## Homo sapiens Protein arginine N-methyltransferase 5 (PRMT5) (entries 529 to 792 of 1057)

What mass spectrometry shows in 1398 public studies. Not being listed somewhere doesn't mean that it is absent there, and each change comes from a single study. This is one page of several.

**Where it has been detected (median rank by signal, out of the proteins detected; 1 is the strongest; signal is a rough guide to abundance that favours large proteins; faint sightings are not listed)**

ECRF24 cells [rank 1100 of 3300 (1 study)]
thrombus [rank 840 of 1800 (2 studies, 570 to 1100)]
breast cell lines [rank 970 of 2300 (1 study)]
HEK293T cells (Homo sapiens with Human immunodeficiency virus 2) [rank 570 of 820 (1 study)]
SK-N-SH cells (Homo sapiens with Japanese encephalitis virus) [rank 1100 of 3200 (1 study)]
SCC61 cells [rank 1200 of 3300 (1 study)]
BT-20 cells [rank 1600 of 6000 (2 studies, 1300 to 1800)]
Tig120 fibroblasts [rank 1200 of 3500 (1 study)]
foreskin fibroblasts [rank 1100 of 3000 (3 studies, 780 to 1600)]
SGBS preadipocytes [rank 1000 of 2600 (1 study)]
trophectoderm stem cells [rank 1100 of 3000 (1 study)]
adipose-derived stem cells [rank 1100 of 3100 (1 study)]
pancreatic tumor [rank 1800 of 7600 (3 studies, 1600 to 2100)]
BPH1 cells [rank 800 of 1600 (1 study)]
Purkinje cells [rank 1200 of 3400 (1 study)]
anterior lens capsule [rank 1500 of 5500 (1 study)]
OVCAR-3 cells [rank 1900 of 8700 (2 studies, 1100 to 2700)]
HEL cells [rank 1500 of 5500 (1 study)]
H1688 cells [rank 950 of 2200 (1 study)]
germinal vesicle oocytes [rank 1600 of 6000 (1 study)]
HFF-1 cells [rank 1400 of 4700 (4 studies, 950 to 1800)]
Hs68 cells [rank 700 of 1200 (1 study)]
iPSC-derived skeletal muscle cells [rank 700 of 1200 (1 study)]
CD4+CCR6+ T cells [rank 1500 of 5000 (1 study)]
HFF-1 cells (Homo sapiens with Human betaherpesvirus 5) [rank 1500 of 5100 (1 study)]
bone marrow reticulocytes [rank 860 of 1700 (1 study)]
upper respiratory tract swabs (Homo sapiens with Severe acute respiratory syndrome coronavirus 2) [rank 720 of 1200 (1 study)]
ABC-1 cells [rank 1200 of 3300 (1 study)]
luminal progenitor cells [rank 1600 of 5800 (1 study)]
MM.1S cells [rank 1600 of 5600 (8 studies, middle half 1400 to 2000)]
NCI-H292 cells [rank 930 of 2000 (1 study)]
OMM2.3 cells [rank 1200 of 3300 (1 study)]
aortic endothelial cells [rank 1600 of 6100 (2 studies, 1100 to 2200)]
Hs 766T cells [rank 1000 of 2400 (2 studies, 970 to 1100)]
dermal microvascular endothelial cells [rank 1700 of 6700 (2 studies, 600 to 2800)]
NIH:OVCAR-3 cells [rank 1500 of 4900 (1 study)]
patient-derived glioblastoma cells [rank 1300 of 4100 (1 study)]
C1R cells [rank 990 of 2200 (1 study)]
MCF7-TR cells [rank 750 of 1300 (1 study)]
PANC-1 and stellate cell co-culture [rank 990 of 2200 (1 study)]
OCI-AML2 cells [rank 1500 of 5200 (2 studies, 960 to 2100)]
right atrium [rank 1500 of 5200 (2 studies, 1500 to 1600)]
UMRC-2 cells [rank 1000 of 2400 (1 study)]
NCI-H1650 cells [rank 1200 of 3300 (1 study)]
skeletal muscle organoids [rank 640 of 920 (1 study)]
iPSC-derived neural stem cells (Homo sapiens with Dengue virus) [rank 820 of 1500 (1 study)]
heart left ventricle [rank 1600 of 5500 (3 studies, 980 to 2100)]
BeWo b30 cells [rank 1300 of 4000 (1 study)]
Ishikawa cells [rank 1600 of 5400 (2 studies, 1500 to 1600)]
valve interstitial cells [rank 1900 of 7600 (1 study)]
olfactory mucosa [rank 1200 of 3300 (1 study)]
HFFF-TERT fibroblasts [rank 1800 of 6900 (2 studies, 1700 to 1900)]
white matter [rank 1300 of 3600 (3 studies, 1200 to 1600)]
KGN cells [rank 1400 of 4100 (3 studies, 1300 to 1400)]
primary hepatocytes [rank 1600 of 5400 (2 studies, 1400 to 1700)]
kidney [rank 1400 of 3900 (5 studies, 1300 to 2900)]
infected red blood cells (Plasmodium falciparum with Homo sapiens) [rank 940 of 1900 (1 study)]
brain [rank 1500 of 4700 (5 studies, 1400 to 2400)]
SQ20B cells [rank 1200 of 3200 (1 study)]
Capan-2 cells [rank 1100 of 2400 (3 studies, 880 to 1500)]
internal thoracic artery endothelial cells [rank 1200 of 3000 (1 study)]
coronary artery endothelial cells [rank 1400 of 3900 (4 studies, 820 to 1600)]
breast tumor [rank 1400 of 4100 (7 studies, 870 to 1700)]
SK-N-SH cells [rank 1300 of 3300 (1 study)]
entorhinal cortex [rank 1500 of 4800 (1 study)]
bone marrow stromal stem cells [rank 1300 of 3700 (1 study)]
bone marrow mesenchymal stromal cells [rank 1500 of 4800 (2 studies, 1200 to 1900)]
3D bone model [rank 1300 of 3300 (1 study)]
HCT-15 cells [rank 1700 of 5900 (2 studies, 540 to 2800)]
VM-Cub-1 cells [rank 1100 of 2400 (1 study)]
thymus [rank 1200 of 3100 (1 study)]
colorectal tumor [rank 1300 of 3600 (4 studies, 1100 to 1900)]
MUTZ-3 cells [rank 1400 of 4200 (1 study)]
iPSC-derived neural stem cells (Homo sapiens with Zika virus) [rank 850 of 1500 (1 study)]
CD8+ CAR-T cells [rank 1800 of 6400 (1 study)]
epidermal keratinocytes [rank 1300 of 3400 (2 studies, 880 to 1700)]
pelvis bone marrow [rank 1600 of 5500 (1 study)]
iPSC-derived neural stem cells [rank 860 of 1500 (1 study)]
cytotrophoblast progenitor cells [rank 1200 of 2900 (1 study)]
hepatic progenitor cells [rank 1300 of 3400 (1 study)]
meninges [rank 1200 of 2800 (2 studies, 1000 to 1400)]
RPTEC/TERT1 cells [rank 1300 of 3300 (2 studies, 1000 to 1600)]
fibroblasts (Homo sapiens with Murine respirovirus) [rank 1900 of 7300 (1 study)]
786-O cells [rank 980 of 1900 (2 studies, 870 to 1100)]
HFFF-TERT fibroblasts (Homo sapiens with Vaccinia virus) [rank 1900 of 6900 (2 studies, 1800 to 1900)]
C3A cells [rank 1300 of 3400 (1 study)]
left ventricle [rank 1600 of 5000 (5 studies, 1500 to 2700)]
premotor cortex [rank 1400 of 3700 (1 study)]
lung [rank 1700 of 5300 (6 studies, 710 to 2300)]
astrocytes [rank 1400 of 4000 (3 studies, 960 to 2000)]
myoblasts [rank 1200 of 2700 (2 studies, 940 to 1400)]
AMO-1 cells [rank 1400 of 3900 (2 studies, 1200 to 1700)]
cerebral cortex [rank 1700 of 5500 (5 studies, 1500 to 1900)]
naive T cells [rank 1700 of 5400 (1 study)]
LN-18 cells [rank 1100 of 2300 (1 study)]
type 2 skeletal muscle fibers [rank 1000 of 1900 (1 study)]
CHLA-266 cells [rank 1200 of 2700 (1 study)]
microglia [rank 2000 of 7200 (1 study)]
cultured adipocytes [rank 1800 of 6000 (1 study)]
MO3.13 cells [rank 1100 of 2000 (3 studies, 490 to 1100)]
pancreatic β-like cell spheroids [rank 1100 of 2400 (1 study)]
skeletal muscle fibers [rank 1200 of 2400 (3 studies, 890 to 1700)]
cardiac fibroblasts [rank 1300 of 3200 (2 studies, 1300 to 1400)]
air-liquid interface bronchial epithelial cultures (Homo sapiens with Rhinovirus C) [rank 1000 of 1900 (1 study)]
PL45 cells [rank 1200 of 2500 (1 study)]
epiretinal membrane [rank 800 of 1200 (1 study)]
rectal cancer [rank 1500 of 4000 (1 study)]
prostate tumor xenograft [rank 920 of 1500 (1 study)]
activated CD4+ T cells [rank 1400 of 3400 (1 study)]
SK-OV-3 cells [rank 1600 of 4400 (4 studies, 1600 to 1700)]
left atrium [rank 1700 of 5300 (1 study)]
colon mucosa [rank 1500 of 3700 (4 studies, 1200 to 1600)]
drain fluid [rank 930 of 1500 (1 study)]
skeletal muscle [rank 1300 of 2700 (11 studies, middle half 1100 to 1400)]
peripheral blood mononuclear cells [rank 1900 of 5900 (5 studies, 1400 to 2600)]
prefrontal cortex [rank 2200 of 8500 (1 study)]
lung tumor [rank 1700 of 4700 (5 studies, 1400 to 3300)]
H1944 cells [rank 1300 of 2700 (1 study)]
blastocyst [rank 1900 of 5800 (1 study)]
type 1 skeletal muscle fibers [rank 1100 of 1900 (1 study)]
iPSC-derived astrocytes [rank 2000 of 6800 (4 studies, 1400 to 3100)]
bone marrow [rank 1500 of 3800 (2 studies, 800 to 2300)]
WM-266-4 cells [rank 1200 of 2500 (1 study)]
bone marrow leukemic blasts [rank 1200 of 2200 (1 study)]
OCI cells [rank 1300 of 2900 (1 study)]
HSMM-C3 cells [rank 1600 of 4100 (1 study)]
peripheral blood AML blasts [rank 1800 of 5500 (1 study)]
myotubes [rank 1500 of 3500 (2 studies, 940 to 2000)]
cerebellum [rank 1500 of 3500 (4 studies, 1200 to 2000)]
glioblastoma tumor [rank 1400 of 3100 (1 study)]
peripheral blood leukocytes [rank 1600 of 4100 (1 study)]
AML blasts [rank 1900 of 5800 (2 studies, 1600 to 2200)]
monocytes (Homo sapiens with Zika virus) [rank 1300 of 2800 (1 study)]
medulla oblongata [rank 1400 of 2900 (1 study)]
CHME3 cells [rank 1500 of 3800 (1 study)]
vertebra bone marrow [rank 1900 of 5400 (1 study)]
astrocytes (Homo sapiens with Severe acute respiratory syndrome coronavirus 2) [rank 1900 of 5600 (1 study)]
nasal epithelium ALI culture (Homo sapiens with Severe acute respiratory syndrome coronavirus 2) [rank 1700 of 4300 (1 study)]
kidney cortex [rank 1700 of 4600 (2 studies, 1700 to 1800)]
temporal cortex [rank 1800 of 4800 (2 studies, 1500 to 2100)]
brown adipocytes [rank 1400 of 3100 (1 study)]
SK-N-SH cells (Homo sapiens with Severe acute respiratory syndrome coronavirus 2) [rank 1700 of 4600 (1 study)]
dorsolateral prefrontal cortex [rank 1400 of 2800 (1 study)]
oral squamous cell carcinoma tissue [rank 1100 of 1700 (1 study)]
RMG-1 cells [rank 1300 of 2500 (1 study)]
kidney organoids [rank 1600 of 3800 (2 studies)]
nasal epithelium ALI culture [rank 1700 of 4300 (1 study)]
right ventricle myocardium [rank 1300 of 2600 (1 study)]
skin [rank 1500 of 3400 (9 studies, middle half 1200 to 2000)]
metastatic pancreatic ductal adenocarcinoma tumor [rank 2200 of 7000 (1 study)]
hepatocytes [rank 1600 of 3500 (7 studies, 1200 to 2000)]
SNU-387 cells [rank 2100 of 6300 (2 studies, 1500 to 2700)]
HFE cells [rank 1100 of 1700 (1 study)]
RH36 cells [rank 1700 of 4300 (1 study)]
adrenal gland [rank 2100 of 6300 (3 studies, 1100 to 2300)]
induced regulatory T cells [rank 1600 of 3500 (1 study)]
blood neutrophils [rank 1700 of 4000 (7 studies, 1100 to 2600)]
H292 cells [rank 1100 of 1700 (1 study)]
tear fluid [rank 1500 of 3100 (4 studies, 1100 to 1800)]
HepaRG cells [rank 1200 of 2000 (2 studies, 1200 to 1300)]
pheochromocytoma cells [rank 1600 of 3600 (1 study)]
astrocytes (Homo sapiens with Human immunodeficiency virus 1 with Severe acute respiratory syndrome coronavirus 2) [rank 2000 of 5600 (1 study)]
H1975 cells [rank 1500 of 3000 (1 study)]
memory T cells [rank 2000 of 5500 (1 study)]
left ventricle myocardium [rank 1400 of 2700 (2 studies, 1200 to 1600)]
RCC4 cells [rank 2200 of 6300 (1 study)]
iPSC-derived macrophages [rank 1800 of 4500 (4 studies, 1500 to 2400)]
exocrine pancreas parenchyma [rank 1300 of 2500 (1 study)]
low-density neutrophils [rank 1500 of 3200 (1 study)]
pancreatic stroma [rank 1200 of 2000 (1 study)]
spleen [rank 1500 of 3200 (1 study)]
Huh7 cells (Homo sapiens with Zika virus) [rank 1200 of 1800 (1 study)]
CuFi-5 cells [rank 1700 of 3700 (1 study)]
high-grade glioma [rank 1600 of 3500 (2 studies, 1400 to 1800)]
WI-38 cells [rank 1400 of 2500 (1 study)]
B-ALL cells [rank 1200 of 1800 (1 study)]
BEAS-2B cells [rank 2000 of 5100 (2 studies, 1400 to 2500)]
left atrial appendage [rank 1300 of 2200 (1 study)]
macrophages [rank 1700 of 3600 (2 studies, 1100 to 2200)]
SCC-25 cells [rank 1600 of 3300 (1 study)]
epithelium overlying fibroblastic foci [rank 1400 of 2500 (1 study)]
EBC-1 cells [rank 2400 of 7100 (1 study)]
stem cell-derived islets [rank 1900 of 4700 (1 study)]
endometrium [rank 1800 of 4000 (1 study)]
myoblasts (Homo sapiens with Zika virus) [rank 1600 of 3300 (1 study)]
liver [rank 2000 of 4800 (18 studies, middle half 1700 to 2500)]
meibomian gland carcinoma cells [rank 1700 of 3800 (1 study)]
ovary [rank 1700 of 3600 (2 studies, 1600 to 1800)]
platelets [rank 1700 of 3500 (4 studies, 540 to 2000)]
AC16 cells (Homo sapiens with Severe acute respiratory syndrome coronavirus 2) [rank 1900 of 4400 (1 study)]
synovial membrane [rank 2400 of 7000 (1 study)]
OV231 cells [rank 2400 of 7200 (1 study)]
bronchoalveolar lavage fluid [rank 1600 of 3200 (2 studies, 1100 to 2100)]
teratoma [rank 1700 of 3400 (1 study)]
Huh7 cells (Homo sapiens with Poliovirus) [rank 1200 of 1800 (1 study)]
K029A cells [rank 2300 of 6600 (1 study)]
cortical plate [rank 1500 of 2600 (1 study)]
hippocampus [rank 1900 of 4200 (3 studies, 1400 to 2000)]
monocyte-derived macrophages [rank 2100 of 5000 (8 studies, middle half 1500 to 2200)]
oocytes [rank 1300 of 1900 (1 study)]
thoracic aorta [rank 2400 of 6800 (1 study)]
heart [rank 1900 of 4200 (3 studies, 1500 to 2100)]
subcutaneous adipose tissue [rank 1800 of 3900 (3 studies, 1300 to 2300)]
myocardium [rank 1600 of 2800 (1 study)]
conventional CD4+ T cells [rank 1600 of 3000 (1 study)]
HSC-6 cells [rank 1700 of 3200 (1 study)]
adipocytes [rank 1800 of 3700 (2 studies, 1100 to 2500)]
jejunal mucosa [rank 2400 of 6400 (1 study)]
pancreatic tumor epithelium [rank 1700 of 3200 (1 study)]
craniopharyngioma [rank 1800 of 3600 (1 study)]
tonsil [rank 2100 of 5000 (1 study)]
urinary bladder [rank 2000 of 4600 (1 study)]
monocytes [rank 1600 of 2900 (4 studies, 1100 to 2000)]
podocytes [rank 1600 of 2700 (2 studies, 1400 to 1700)]
mature monocyte-derived dendritic cells [rank 1900 of 3800 (1 study)]
VL-17A cells [rank 2400 of 6100 (1 study)]
visceral adipose tissue [rank 1500 of 2300 (1 study)]
hepatocyte-like cells [rank 1800 of 3300 (1 study)]
monocyte-derived mature dendritic cells [rank 1900 of 3900 (1 study)]
cortical neurons [rank 1500 of 2200 (1 study)]
adrenal medulla [rank 1500 of 2400 (1 study)]
mature monocyte-derived dendritic cells (Homo sapiens with human herpesvirus 1) [rank 1900 of 3800 (1 study)]
neutrophils [rank 1700 of 3100 (4 studies, 880 to 2400)]
monocyte-derived mature dendritic cells (Homo sapiens with Human alphaherpesvirus 1) [rank 2000 of 3900 (1 study)]
frontal cortex [rank 2000 of 3900 (4 studies, 1400 to 2700)]
cardiac microtissue [rank 1800 of 3300 (1 study)]
iris [rank 1700 of 2800 (1 study)]
umbilical cord blood [rank 1500 of 2200 (1 study)]
sensorimotor cortex [rank 1800 of 3200 (1 study)]
middle temporal gyrus [rank 1800 of 3200 (1 study)]
CD3+ T cells [rank 1800 of 3100 (1 study)]
HFF-1 cells (Homo sapiens with Monkeypox virus) [rank 1800 of 3000 (1 study)]
olfactory neuroepithelial cells [rank 1800 of 2900 (1 study)]
ventricular zone [rank 1600 of 2600 (1 study)]
interventricular septum [rank 2400 of 5400 (1 study)]
skin-derived mast cells [rank 2100 of 4100 (1 study)]
intestine [rank 1700 of 2600 (1 study)]
right atrial appendage [rank 2100 of 3900 (1 study)]
N/TERT-1 keratinocytes [rank 2800 of 6900 (1 study)]
induced hepatocytes [rank 2600 of 5900 (1 study)]
CD8+ T cell clones [rank 1800 of 2800 (1 study)]
BJ fibroblasts [rank 1700 of 2500 (1 study)]
carotid atherosclerotic plaque [rank 2300 of 4400 (1 study)]
proximal tubular epithelial cells [rank 2700 of 6400 (1 study)]
oral squamous cell carcinoma [rank 2300 of 4600 (1 study)]
QH cells [rank 2000 of 3500 (1 study)]
OMM2.5 cells [rank 2000 of 3400 (1 study)]
intermediate monocytes [rank 2200 of 4100 (1 study)]
hepatocyte spheroids [rank 2000 of 3200 (3 studies, 1400 to 2100)]
aortic valve [rank 2100 of 3800 (1 study)]
muscle-tendon tissue [rank 1900 of 3000 (1 study)]
esophageal epithelium [rank 1700 of 2500 (1 study)]
regulatory T cells [rank 1900 of 3100 (1 study)]
adipose tissue mast cells [rank 1900 of 3000 (1 study)]
circulating osteoprogenitor cells [rank 1900 of 2900 (1 study)]
liver spheroids [rank 2700 of 5900 (1 study)]
monocyte-derived mature dendritic cells (Homo sapiens with Human alphaherpesvirus 2) [rank 2200 of 3900 (1 study)]
frontal lobe [rank 1900 of 3000 (1 study)]
occipital cortex [rank 2200 of 3800 (1 study)]
PEO1 cells [rank 2800 of 6300 (1 study)]
motor cortex [rank 2000 of 3000 (1 study)]
mature monocyte-derived dendritic cells (Homo sapiens with human herpesvirus 2) [rank 2300 of 3800 (1 study)]
colon submucosa/wall [rank 2000 of 3000 (1 study)]
skin mast cells [rank 2000 of 2900 (1 study)]